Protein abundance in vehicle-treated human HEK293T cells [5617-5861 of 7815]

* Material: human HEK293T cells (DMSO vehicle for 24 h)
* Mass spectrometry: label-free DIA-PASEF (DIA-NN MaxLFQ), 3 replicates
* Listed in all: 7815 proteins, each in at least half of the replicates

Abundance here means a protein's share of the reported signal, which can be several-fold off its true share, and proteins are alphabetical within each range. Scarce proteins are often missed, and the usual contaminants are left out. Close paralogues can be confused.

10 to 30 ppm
ABCC10 (ATP-binding cassette sub-family C member 10); ABCD4 (Lysosomal cobalamin transporter ABCD4); ABHD18 (Protein ABHD18); ABL1 (Tyrosine-protein kinase ABL1); ADAM9 (Disintegrin and metalloproteinase domain-containing protein 9); ADNP2 (Activity-dependent neuroprotector homeobox protein 2); AKT1S1 (Proline-rich AKT1 substrate 1); AKT3 (RAC-gamma serine/threonine-protein kinase); ALG13 (UDP-N-acetylglucosamine transferase subunit ALG13); ALKBH8 (tRNA (carboxymethyluridine(34)-5-O)-methyltransferase ALKBH8).
AMER1 (APC membrane recruitment protein 1); AP3S2 (AP-3 complex subunit sigma-2); AP4B1 (AP-4 complex subunit beta-1); APEX2 (DNA-(apurinic or apyrimidinic site) endonuclease 2); ARHGAP18 (Rho GTPase-activating protein 18); ARVCF (Splicing regulator ARVCF); ASH1L (Histone-lysine N-methyltransferase ASH1L); ATAT1 (Alpha-tubulin N-acetyltransferase 1); ATP7A (Copper-transporting ATPase 1); B4GALT3 (Beta-1,4-galactosyltransferase 3).
BCL2L12 (Bcl-2-like protein 12); BICRA (BRD4-interacting chromatin-remodeling complex-associated protein); BRSK2 (Serine/threonine-protein kinase BRSK2); C3 (Complement C3); C8orf33 (UPF0488 protein C8orf33); CASP8AP2 (CASP8-associated protein 2); CBX4 (E3 SUMO-protein ligase CBX4); CCDC127 (Coiled-coil domain-containing protein 127); CCDC59 (Thyroid transcription factor 1-associated protein 26); CCDC9 (Coiled-coil domain-containing protein 9).
CCNL2 (Cyclin-L2); CDV3 (Protein CDV3 homolog); CENPT (Centromere protein T); CEP57 (Centrosomal protein of 57 kDa); CHN1 (N-chimaerin); CLEC16A (Protein CLEC16A); CLK4 (Dual specificity protein kinase CLK4); CNPY3 (Protein canopy homolog 3); CNTN1 (Contactin-1); COL18A1 (Collagen alpha-1(XVIII) chain).
COX5A (Cytochrome c oxidase subunit 5A, mitochondrial); CYLD (Ubiquitin carboxyl-terminal hydrolase CYLD); DAPK3 (Death-associated protein kinase 3); DBI (Acyl-CoA-binding protein); DCAF15 (DDB1- and CUL4-associated factor 15); DCP1B (mRNA-decapping enzyme 1B); DENND1A (DENN domain-containing protein 1A); DENND2B (DENN domain-containing protein 2B); DGKZ (Diacylglycerol kinase zeta); DNAJC17 (DnaJ homolog subfamily C member 17).
DNAJC30 (DnaJ homolog subfamily C member 30, mitochondrial); DNM1 (Dynamin-1); DOCK4 (Dedicator of cytokinesis protein 4); DPY19L3 (Protein C-mannosyl-transferase DPY19L3); EHD3 (EH domain-containing protein 3); EME1 (Structure-specific endonuclease subunit EME1); ENGASE (Cytosolic endo-beta-N-acetylglucosaminidase); ERICH1 (Glutamate-rich protein 1); FAAP100 (Fanconi anemia core complex-associated protein 100); FANCG (Fanconi anemia group G protein).
FBXO45 (F-box/SPRY domain-containing protein 1); FCSK (L-fucose kinase); FGD1 (FYVE, RhoGEF and PH domain-containing protein 1); FLCN (Folliculin); FLRT3 (Leucine-rich repeat transmembrane protein FLRT3); FOXF2 (Forkhead box protein F2); FOXJ3 (Forkhead box protein J3); GABPB1 (GA-binding protein subunit beta-1); GPAM (Glycerol-3-phosphate acyltransferase 1, mitochondrial); GREB1L (GREB1-like protein).
GSTCD (Glutathione S-transferase C-terminal domain-containing protein); GTF2E1 (General transcription factor IIE subunit 1); GXYLT2 (Glucoside xylosyltransferase 2); HASPIN (Serine/threonine-protein kinase haspin); HELZ2 (3'-5' exoribonuclease HELZ2); HIC2 (Hypermethylated in cancer 2 protein); HSPA2 (Heat shock-related 70 kDa protein 2); HTATIP2 (Protein HTATIP2); JMY (Junction-mediating and -regulatory protein); JPH1 (Junctophilin-1).
KANK2 (KN motif and ankyrin repeat domain-containing protein 2); KDM7A (Lysine-specific demethylase 7A); LAMA5 (Laminin subunit alpha-5); LGR4 (Leucine-rich repeat-containing G-protein coupled receptor 4); LMBR1 (Limb region 1 protein homolog); LPIN2 (Phosphatidate phosphatase LPIN2); MAN2B2 (Epididymis-specific alpha-mannosidase); MANEA (Glycoprotein endo-alpha-1,2-mannosidase); MAP1A (Microtubule-associated protein 1A); MAP1LC3B2/MAP1LC3B (Microtubule-associated protein 1 light chain 3 beta 2).
MAPK7 (Mitogen-activated protein kinase 7); MBTD1 (MBT domain-containing protein 1); MCM8 (DNA helicase MCM8); MECOM (Histone-lysine N-methyltransferase MECOM); MED8 (Mediator of RNA polymerase II transcription subunit 8); METTL18 (Histidine protein methyltransferase 1 homolog); METTL6 (tRNA N(3)-cytidine methyltransferase METTL6); MEX3A (RNA-binding protein MEX3A); MFGE8 (Lactadherin); MFSD8 (Major facilitator superfamily domain-containing protein 8).
MITD1 (MIT domain-containing protein 1); MIX23 (Protein MIX23); MLLT3 (Protein AF-9); MRPS26 (Small ribosomal subunit protein mS26); MRTFB (Myocardin-related transcription factor B); MTMR9 (Myotubularin-related protein 9); MYH11 (Myosin-11); MYPOP (Myb-related transcription factor, partner of profilin); NAPB (Beta-soluble NSF attachment protein); NCOA1 (Nuclear receptor coactivator 1).
NCOA2 (Nuclear receptor coactivator 2); NDEL1 (Nuclear distribution protein nudE-like 1); NDST1 (Bifunctional heparan sulfate N-deacetylase/N-sulfotransferase 1); NHSL3 (NHS-like protein 3); NID1 (Nidogen-1); NPHP3 (Nephrocystin-3); NR2C1 (Nuclear receptor subfamily 2 group C member 1); NR2C2 (Nuclear receptor subfamily 2 group C member 2); OARD1 (ADP-ribose glycohydrolase OARD1); ODF2 (Outer dense fiber protein 2).
OFD1 (Centriole and centriolar satellite protein OFD1); PBX1 (Pre-B-cell leukemia transcription factor 1); PBXIP1 (Pre-B-cell leukemia transcription factor-interacting protein 1); PCIF1 (mRNA (2'-O-methyladenosine-N(6)-)-methyltransferase); PCNX3 (Pecanex-like protein 3); PEX12 (Peroxisome assembly protein 12); PEX2 (Peroxisome biogenesis factor 2); PLCL2 (Inactive phospholipase C-like protein 2); PLEKHO1 (Pleckstrin homology domain-containing family O member 1); PLIN2 (Perilipin-2).
PPP1R11 (E3 ubiquitin-protein ligase PPP1R11); PPP2R3C (Serine/threonine-protein phosphatase 2A regulatory subunit B'' subunit gamma); PPP3CB (Serine/threonine-protein phosphatase 2B catalytic subunit beta isoform); PRKAR1B (cAMP-dependent protein kinase type I-beta regulatory subunit); PRKCZ (Protein kinase C zeta type); PTEN (Phosphatidylinositol 3,4,5-trisphosphate 3-phosphatase and dual-specificity protein phosphatase PTEN); PTOV1 (Prostate tumor-overexpressed gene 1 protein); PTPRJ (Receptor-type tyrosine-protein phosphatase eta); PTPRK (Receptor-type tyrosine-protein phosphatase kappa); PTPRS (Receptor-type tyrosine-protein phosphatase S).
PUS10 (tRNA pseudouridine synthase Pus10); PXDN (Peroxidasin homolog); Q6ZSR9 (Uncharacterized protein FLJ45252); RANGRF (Ran guanine nucleotide release factor); RAPGEF2 (Rap guanine nucleotide exchange factor 2); RBM38 (RNA-binding protein 38); RECQL5 (ATP-dependent DNA helicase Q5); RNASEL (2-5A-dependent ribonuclease); RNF135 (E3 ubiquitin-protein ligase RNF135); RNF31 (E3 ubiquitin-protein ligase RNF31).
RNF34 (E3 ubiquitin-protein ligase RNF34); RNF41 (E3 ubiquitin-protein ligase NRDP1); RPL29 (Large ribosomal subunit protein eL29); RRM2B (Ribonucleoside-diphosphate reductase subunit M2 B); RTTN (Rotatin); SCAI (Protein SCAI); SDE2 (Splicing regulator SDE2); SELENOS (Selenoprotein S); SEPHS2 (Selenide, water dikinase 2); SEPSECS (O-phosphoseryl-tRNA(Sec) selenium transferase).
SEPTIN3 (Neuronal-specific septin-3); SERAC1 (Protein SERAC1); SFMBT1 (Scm-like with four MBT domains protein 1); SFXN3 (Sideroflexin-3); SFXN5 (Sideroflexin-5); SH2D5 (SH2 domain-containing protein 5); SIPA1 (Signal-induced proliferation-associated protein 1); SIPA1L2 (Signal-induced proliferation-associated 1-like protein 2); SIRT6 (NAD-dependent protein deacylase sirtuin-6); SIVA1 (Apoptosis regulatory protein Siva).
SKA1 (SKA complex subunit 1); SKA3 (Spindle and kinetochore-associated protein 3); SLAIN2 (SLAIN motif-containing protein 2); SLC38A10 (Solute carrier family 38 member 10); SLC7A5 (Large neutral amino acids transporter small subunit 1); SLC7A6OS (Probable RNA polymerase II nuclear localization protein SLC7A6OS); SMARCA2 (SWI/SNF-related matrix-associated actin-dependent regulator of chromatin subfamily A member 2); SNX29 (Sorting nexin-29); SPATS2L (SPATS2-like protein); SPINDOC (Spindlin interactor and repressor of chromatin-binding protein).
SPNS1 (Protein spinster homolog 1); SPRTN (DNA-dependent metalloprotease SPRTN); SREBF2 (Sterol regulatory element-binding protein 2); SSH3 (Protein phosphatase Slingshot homolog 3); STK33 (Serine/threonine-protein kinase 33); SUPT7L (STAGA complex 65 subunit gamma); SYDE1 (Rho GTPase-activating protein SYDE1); SYP (Synaptophysin); TADA2B (Transcriptional adapter 2-beta); TAF7 (Transcription initiation factor TFIID subunit 7).
TAF8 (Transcription initiation factor TFIID subunit 8); TAPBP (Tapasin); TAX1BP1 (Tax1-binding protein 1); TBCA (Tubulin-specific chaperone A); TBCEL (Tubulin-specific chaperone cofactor E-like protein); TCEA2 (Transcription elongation factor A protein 2); TCF12 (Transcription factor 12); TEAD4 (Transcriptional enhancer factor TEF-3); TENT2 (Poly(A) RNA polymerase GLD2); TFPT (TCF3 fusion partner).
TGFBRAP1 (Transforming growth factor-beta receptor-associated protein 1); THUMPD2 (U6 snRNA (guanine-N(2))-methyltransferase THUMPD2); TMED3 (Transmembrane emp24 domain-containing protein 3); TMEM102 (Transmembrane protein 102); TMEM126B (Complex I assembly factor TMEM126B, mitochondrial); TMEM129 (E3 ubiquitin-protein ligase TM129); TMEM63A (Mechanosensitive cation channel TMEM63A); TOR1B (Torsin-1B); TP53I11 (Tumor protein p53-inducible protein 11); TPST2 (Protein-tyrosine sulfotransferase 2).
TRAFD1 (TRAF-type zinc finger domain-containing protein 1); TRIM2 (Tripartite motif-containing protein 2); TRIM36 (E3 ubiquitin-protein ligase TRIM36); TRIM41 (E3 ubiquitin-protein ligase TRIM41); TRIM56 (E3 ubiquitin-protein ligase TRIM56); TRIM9 (E3 ubiquitin-protein ligase TRIM9); TSC22D1 (TSC22 domain family protein 1); TSC22D4 (TSC22 domain family protein 4); TTC17 (Tetratricopeptide repeat protein 17); TTC39A (Tetratricopeptide repeat protein 39A).
TUSC3 (Dolichyl-diphosphooligosaccharide--protein glycosyltransferase subunit TUSC3); TXNDC15 (Thioredoxin domain-containing protein 15); UBAP1 (Ubiquitin-associated protein 1); UGCG (Ceramide glucosyltransferase); USP21 (Ubiquitin carboxyl-terminal hydrolase 21); USP30 (Ubiquitin carboxyl-terminal hydrolase 30); VAMP2 (Vesicle-associated membrane protein 2); VMP1 (Vacuole membrane protein 1); VPS13D (Intermembrane lipid transfer protein VPS13D); WDR45 (WD repeat domain phosphoinositide-interacting protein 4).
WRAP73 (WD repeat-containing protein WRAP73); YDJC (Carbohydrate deacetylase); ZBED4 (Zinc finger BED domain-containing protein 4); ZC3H18 (Zinc finger CCCH domain-containing protein 18); ZFP62 (Zinc finger protein 62 homolog); ZMYND11 (Zinc finger MYND domain-containing protein 11); ZNF142 (Zinc finger protein 142); ZNF217 (Zinc finger protein 217); ZNF445 (Zinc finger protein 445); ZNF516 (Zinc finger protein 516).
ZNF655 (Zinc finger protein 655); ZNF800 (Zinc finger protein 800); ZNF830 (Zinc finger protein 830); ZNHIT3 (Zinc finger HIT domain-containing protein 3); ZSCAN21 (Zinc finger and SCAN domain-containing protein 21).